Title: Bos taurus FBXW11 F-box and WD repeat domain containing 11

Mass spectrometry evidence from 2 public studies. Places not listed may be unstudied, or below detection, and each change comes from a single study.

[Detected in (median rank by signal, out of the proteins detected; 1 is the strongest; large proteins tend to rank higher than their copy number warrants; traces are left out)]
* 4-6 cell embryo [no. 960 of 1600 (1 study)]
* 8-12 cell embryo [no. 950 of 1600 (1 study)]
* embryo [no. 1000 of 1700 (1 study)]